## TCN2 (Transcobalamin 2), Canis lupus

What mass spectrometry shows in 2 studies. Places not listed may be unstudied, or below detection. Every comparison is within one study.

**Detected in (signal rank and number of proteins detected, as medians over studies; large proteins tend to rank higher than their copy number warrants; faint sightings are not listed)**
- cerebrospinal fluid — rank 480 of 1000 (1 study)

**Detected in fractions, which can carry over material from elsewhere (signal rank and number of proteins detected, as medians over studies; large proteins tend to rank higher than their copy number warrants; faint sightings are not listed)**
- MDCK cells, extracellular vesicles — rank 36 of 780 (1 study)
- cerebrospinal fluid, SEC fraction 5 — rank 250 of 1200 (1 study)